== SAUSA300_0414 (Uncharacterized lipoprotein SAUSA300_0414), Staphylococcus aureus ==

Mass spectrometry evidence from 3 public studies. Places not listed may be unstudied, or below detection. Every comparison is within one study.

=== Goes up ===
  cells of Staphylococcus aureus USA300 LAC grown in TSB | 6 h vs 3 h of growth | 2.5x (n=4)
  cells of Staphylococcus aureus USA300 LAC grown in TSB | 16 h vs 3 h of growth | 2.5x (n=4)
  Staphylococcus aureus JE2 (MRSA) cultures grown on agar | growth in milk vs growth on BHI | 99x (n=5)
  Staphylococcus aureus JE2 (MRSA) cultures grown on agar | growth in milk vs growth on bovine serum | quantified only in Milk (n=5)

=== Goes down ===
  Staphylococcus aureus USA300 Lac (JE2) cells | 6 µM L15 (5 h) vs DMSO | 2.3x (n=4)
  Staphylococcus aureus JE2 (MRSA) cultures grown on agar | growth on bovine serum vs growth on BHI | quantified only in BHI (n=5)